**SCO2182 GntR-family transcriptional regulator, Streptomyces coelicolor**

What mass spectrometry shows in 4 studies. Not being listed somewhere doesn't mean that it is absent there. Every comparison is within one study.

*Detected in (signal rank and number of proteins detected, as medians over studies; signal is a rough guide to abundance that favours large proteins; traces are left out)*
cultured cells [#940 of 1900 (4 studies, 930 to 960)]

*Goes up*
41 h vs 29 h after inoculation (after vs before phosphate depletion), in mycelium of Streptomyces coelicolor M145 from batch fermentations: 3.4× (n=3)
strain 9H1B vs wild type, in Streptomyces coelicolor colonies grown on SFM agar: 1.5× (n=3)